## XP_015134364.1 – proteasome subunit alpha type-4 isoform X1, Gallus gallus

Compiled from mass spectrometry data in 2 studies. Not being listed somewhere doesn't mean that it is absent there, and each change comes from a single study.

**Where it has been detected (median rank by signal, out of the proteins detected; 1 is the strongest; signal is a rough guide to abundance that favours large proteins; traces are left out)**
- DF-1 cells (Gallus gallus with Infectious bursal disease virus) — rank 330 of 2900 (1 study)
- DF-1 cells — rank 340 of 2800 (1 study)
- upper beak epithelium — rank 410 of 1500 (1 study)
- egg tooth — rank 450 of 1400 (1 study)